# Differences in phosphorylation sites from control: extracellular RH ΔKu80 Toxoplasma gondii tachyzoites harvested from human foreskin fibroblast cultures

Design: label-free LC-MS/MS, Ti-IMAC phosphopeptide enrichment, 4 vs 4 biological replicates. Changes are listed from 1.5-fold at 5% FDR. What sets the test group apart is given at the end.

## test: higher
symbol,site,protein,fold,same direction in
TGGT1_310010,S116,rhoptry neck protein RON1,120x,4/4
TGGT1_261740,S92,Uncharacterized protein,13x,4/4
TGGT1_201780,S764,microneme protein MIC2,12x,4/4
TGGT1_243730,S85,rhoptry protein ROP9,11x,4/4
TGGT1_229010,S83,rhoptry neck protein RON4,9.4x,4/4
TGGT1_313370,S1280,Leucine rich repeat protein,7.9x,4/4
TGGT1_253820,S45,Immune mapped protein 2 N-terminal domain-containing protein,7.2x,4/4
TGGT1_240980,S891,Uncharacterized protein,6.6x,4/4
TGGT1_203310,S41,dense granule protein GRA7,4.8x,4/4
TGGT1_308090,S59,rhoptry protein ROP5,4.8x,4/4
TGGT1_209420,S116,Uncharacterized protein,4.2x,4/4
TGGT1_212820,S790,ubiquitin family protein,3.7x,4/4

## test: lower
gene,residue,description,fold,same direction in
TGGT1_247450,S464,C3H1-type domain-containing protein,24x,2/2
TGGT1_313370,S1281,Leucine rich repeat protein,9x,2/2

What differed: RON13 knock-down complemented with wild-type RON13 vs complemented with catalytically dead RON13. RON13 is a kinase of the rhoptry neck, the part of the secretory organelle that injects the RON complex into the host cell membrane to anchor the invading parasite. A RON13 knock-down line was complemented either with wild-type RON13 or with a catalytically dead version carrying an aspartate-to-alanine change, so the two lines differ mainly in kinase activity. Phosphopeptides from extracellular tachyzoites grown in human foreskin fibroblasts were enriched on Ti-IMAC and compared.

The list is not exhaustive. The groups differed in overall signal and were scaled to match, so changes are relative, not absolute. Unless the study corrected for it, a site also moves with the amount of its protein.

Sites that rise with active RON13 include rhoptry neck and rhoptry bulb proteins (RON1, RON4, ROP9, ROP5), plus MIC2 and GRA7, consistent with RON13 phosphorylating secretory-organelle cargo. The very large ratio for RON1 Ser116 arises because the site is barely detected without active kinase. The opposite changes at Ser1280 and Ser1281 of the leucine-rich repeat protein likely reflect uncertain site placement on one peptide rather than two separate events.